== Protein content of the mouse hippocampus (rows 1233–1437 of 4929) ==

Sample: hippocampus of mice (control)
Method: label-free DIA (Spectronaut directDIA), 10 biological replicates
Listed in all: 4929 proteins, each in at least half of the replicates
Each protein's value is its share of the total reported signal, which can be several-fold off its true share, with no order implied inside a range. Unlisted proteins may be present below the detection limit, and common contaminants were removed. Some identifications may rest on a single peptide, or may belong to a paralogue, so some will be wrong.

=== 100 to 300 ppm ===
symbol	protein_name
Abi1	Abl interactor 1
Acp1	Low molecular weight phosphotyrosine protein phosphatase
Acsl6	Long-chain-fatty-acid--CoA ligase 6
Ado	2-aminoethanethiol dioxygenase
Adss2	Adenylosuccinate synthetase isozyme 2
Afg3l2	Mitochondrial inner membrane m-AAA protease component AFG3L2
Agap3	Arf-GAP with GTPase, ANK repeat and PH domain-containing protein 3
Agfg1	Arf-GAP domain and FG repeat-containing protein 1
Agpat3	1-acyl-sn-glycerol-3-phosphate acyltransferase gamma
Akap5	A-kinase anchor protein 5
Akt1s1	Proline-rich AKT1 substrate 1
Aldh1b1	Aldehyde dehydrogenase X, mitochondrial
Aldh3a2	Aldehyde dehydrogenase family 3 member A2
Ap1m1	AP-1 complex subunit mu-1
Ap3d1	AP-3 complex subunit delta-1
Ap3m2	AP-3 complex subunit mu-2
Aqp4	Aquaporin-4
Arhgef2	Rho guanine nucleotide exchange factor 2
Armc1	Armadillo repeat-containing protein 1
Atic	Bifunctional purine biosynthesis protein ATIC
Atxn10	Ataxin-10
Bcl11b	B-cell lymphoma/leukemia 11B
Brsk1	Serine/threonine-protein kinase BRSK1
Ca14	Carbonic anhydrase 14
Cab39	Calcium-binding protein 39
Camk2g	Calcium/calmodulin-dependent protein kinase type II subunit gamma
Caprin1	Caprin-1
Cbx3	Chromobox protein homolog 3
Cdh13	Cadherin-13
Chmp3	Charged multivesicular body protein 3
Chtop	Chromatin target of PRMT1 protein
Clvs2	Clavesin-2
Cops3	COP9 signalosome complex subunit 3
Cryl1	Lambda-crystallin homolog
Cst3	Cystatin-C
Cyfip1	Cytoplasmic FMR1-interacting protein 1
Czib	CXXC motif containing zinc binding protein
Dctn1	Dynactin subunit 1
Ddb1	DNA damage-binding protein 1
Dnajc11	DnaJ homolog subfamily C member 11
Ebp	3-beta-hydroxysteroid-Delta(8),Delta(7)-isomerase
Eef1d	Elongation factor 1-delta
Eif1	Eukaryotic translation initiation factor 1
Eif3g	Eukaryotic translation initiation factor 3 subunit G
Eif6	Eukaryotic translation initiation factor 6
Enoph1	Enolase-phosphatase E1
Eps15l1	Epidermal growth factor receptor substrate 15-like 1
Extl2	Exostosin-like 2
Ezr	Ezrin
Fahd1	Oxaloacetate tautomerase FAHD1, mitochondrial
Fam136a	Protein FAM136A
Fam177a1	Protein FAM177A1
Fis1	Mitochondrial fission 1 protein
Fkbp1a	Peptidyl-prolyl cis-trans isomerase FKBP1A
Flot1	Flotillin-1
G3bp2	Ras GTPase-activating protein-binding protein 2
G6pdx	Glucose-6-phosphate 1-dehydrogenase X
Gabbr2	Gamma-aminobutyric acid type B receptor subunit 2
Gabrb3	Gamma-aminobutyric acid receptor subunit beta-3
Gad1	Glutamate decarboxylase 1
Ganab	Neutral alpha-glucosidase AB
Gdap1l1	Ganglioside-induced differentiation-associated protein 1-like 1
Ggct	Gamma-glutamylcyclotransferase
Glrx3	Glutaredoxin-3
Gng3	Guanine nucleotide-binding protein G(I)/G(S)/G(O) subunit gamma-3
Gpr37l1	G-protein coupled receptor 37-like 1
Gpx4	Phospholipid hydroperoxide glutathione peroxidase GPX4
Gsk3a	Glycogen synthase kinase-3 alpha
Gsk3b	Glycogen synthase kinase-3 beta
Gsr	Glutathione reductase, mitochondrial
H1-1	Histone H1.1
Hagh	Hydroxyacylglutathione hydrolase, mitochondrial
Hddc2	5'-deoxynucleotidase HDDC2
Hint1	Adenosine 5'-monophosphoramidase HINT1
Hmox2	Heme oxygenase 2
Hnrnpa1	Heterogeneous nuclear ribonucleoprotein A1
Irgq	Immunity-related GTPase family Q protein
Kcna1	Potassium voltage-gated channel subfamily A member 1
Lactb	Serine beta-lactamase-like protein LACTB, mitochondrial
Lamp2	Lysosome-associated membrane glycoprotein 2
Lancl2	LanC-like protein 2
Lgalsl	Galectin-related protein
Lmna	Prelamin-A/C
Lnpk	Endoplasmic reticulum junction formation protein lunapark
Lrrc47	Leucine-rich repeat-containing protein 47
Lsm4	U6 snRNA-associated Sm-like protein LSm4
Lsm6	U6 snRNA-associated Sm-like protein LSm6
Lsm7	U6 snRNA-associated Sm-like protein LSm7
Map4	Microtubule-associated protein 4
Mcu	Calcium uniporter protein, mitochondrial
Me3	NADP-dependent malic enzyme, mitochondrial
Mecp2	Methyl-CpG-binding protein 2
Mff	Mitochondrial fission factor
Mpi	Mannose-6-phosphate isomerase
Mpp1	55 kDa erythrocyte membrane protein
Mpst	3-mercaptopyruvate sulfurtransferase
Mtch1	Mitochondrial carrier homolog 1
Mtcl3	Microtubule cross-linking factor 3
Mtpn	Myotrophin
Mtx1	Metaxin-1
Mtx2	Metaxin-2
Nagk	N-acetyl-D-glucosamine kinase
Ncald	Neurocalcin-delta
Nceh1	Neutral cholesterol ester hydrolase 1
Ndrg1	Protein NDRG1
Ndrg4	Protein NDRG4
Ndufaf2	NADH dehydrogenase [ubiquinone] 1 alpha subcomplex assembly factor 2
Nebl	LIM zinc-binding domain-containing Nebulette
Nectin1	Nectin-1
Nlgn3	Neuroligin-3
Nono	Non-POU domain-containing octamer-binding protein
Nptxr	Neuronal pentraxin receptor
Nudt21	Cleavage and polyadenylation specificity factor subunit 5
Nudt3	Diphosphoinositol polyphosphate phosphohydrolase 1
Ogt	UDP-N-acetylglucosamine--peptide N-acetylglucosaminyltransferase 110 kDa subunit
Olfm1	Noelin
Pafah1b1	Platelet-activating factor acetylhydrolase IB subunit beta
Paics	Bifunctional phosphoribosylaminoimidazole carboxylase/phosphoribosylaminoimidazole succinocarboxamide synthetase
Pak2	Serine/threonine-protein kinase PAK 2
Pcbd1	Pterin-4-alpha-carbinolamine dehydratase
Pcp4l1	Purkinje cell protein 4-like protein 1
Pfdn5	Prefoldin subunit 5
Pgd	6-phosphogluconate dehydrogenase, decarboxylating
Pitpnc1	Cytoplasmic phosphatidylinositol transfer protein 1
Pls3	Plastin-3
Ppif	Peptidyl-prolyl cis-trans isomerase F, mitochondrial
Ppp1r14a	Protein phosphatase 1 regulatory subunit 14A
Ppp5c	Serine/threonine-protein phosphatase 5
Ppt1	Palmitoyl-protein thioesterase 1
Prpsap2	Phosphoribosyl pyrophosphate synthase-associated protein 2
Prrt2	Proline-rich transmembrane protein 2
Psd	PH and SEC7 domain-containing protein 1
Psmc4	26S proteasome regulatory subunit 6B
Psmd11	26S proteasome non-ATPase regulatory subunit 11
Psmd12	26S proteasome non-ATPase regulatory subunit 12
Psmd14	26S proteasome non-ATPase regulatory subunit 14
Psmd3	26S proteasome non-ATPase regulatory subunit 3
Psmd5	26S proteasome non-ATPase regulatory subunit 5
Psme1	Proteasome activator complex subunit 1
Ptgr2	Prostaglandin reductase 2
Ptpn11	Tyrosine-protein phosphatase non-receptor type 11
Pygm	Glycogen phosphorylase, muscle form
Rab4a	Ras-related protein Rab-4A
Rab5b	Ras-related protein Rab-5B
Rab5c	Ras-related protein Rab-5C
Rbbp9	Serine hydrolase RBBP9
Rbm3	RNA-binding protein 3
Rbmxl1	RNA binding motif protein, X-linked-like-1
Rem2	GTP-binding protein REM 2
Rgs14	Regulator of G-protein signaling 14
Rgs7	Regulator of G-protein signaling 7
Rimbp2	RIMS-binding protein 2
Rp2	Protein XRP2
Rpl13a	Large ribosomal subunit protein uL13
Rpl22l1	Ribosomal protein eL22-like 1
Rps27a	Ubiquitin-ribosomal protein eS31 fusion protein
Rps5	Small ribosomal subunit protein uS7
Ruvbl2	RuvB-like 2
Sae1	SUMO-activating enzyme subunit 1
Sars1	Serine--tRNA ligase, cytoplasmic
Sccpdh	Saccharopine dehydrogenase-like oxidoreductase
Sec14l2	SEC14-like protein 2
Sema4f	Semaphorin-4F
Serpinb1a	Leukocyte elastase inhibitor A
Shisa6	Protein shisa-6
Shisa7	Protein shisa-7
Slc25a4	ADP/ATP translocase 1
Slc27a4	Long-chain fatty acid transport protein 4
Slc4a1	Band 3 anion transport protein
Slc4a10	Sodium-driven chloride bicarbonate exchanger
Slc8a1	Sodium/calcium exchanger 1
Snd1	Staphylococcal nuclease domain-containing protein 1
Snrpc	U1 small nuclear ribonucleoprotein C
Snx1	Sorting nexin-1
Spcs1	Signal peptidase complex subunit 1
Spcs2	Signal peptidase complex subunit 2
Srcin1	SRC kinase signaling inhibitor 1
Srgap3	SLIT-ROBO Rho GTPase-activating protein 3
Srp14	Signal recognition particle 14 kDa protein
Sst	Somatostatin
Strap	Serine-threonine kinase receptor-associated protein
Strn3	Striatin-3
Stxbp5	Syntaxin-binding protein 5
Surf1	Surfeit locus protein 1
Syncrip	Heterogeneous nuclear ribonucleoprotein Q
Synj2bp	Synaptojanin-2-binding protein
Tars1	Threonine--tRNA ligase 1, cytoplasmic
Tigar	Fructose-2,6-bisphosphatase TIGAR
Timm44	Mitochondrial import inner membrane translocase subunit TIM44
Tiprl	TIP41-like protein
Tmco1	Calcium load-activated calcium channel
Tomm34	Mitochondrial import receptor subunit TOM34
Tpm4	Tropomyosin alpha-4 chain
Tpp1	Tripeptidyl-peptidase 1
Trappc5	Trafficking protein particle complex subunit 5
Trim28	Transcription intermediary factor 1-beta
Twf1	Twinfilin-1
Txnrd1	Thioredoxin reductase 1, cytoplasmic
U2af2	Splicing factor U2AF 65 kDa subunit
Ubac2	Ubiquitin-associated domain-containing protein 2
Ufc1	Ubiquitin-fold modifier-conjugating enzyme 1
Vcan	Versican core protein
Vps26b	Vacuolar protein sorting-associated protein 26B
Wasf3	Actin-binding protein WASF3
Wfs1	Wolframin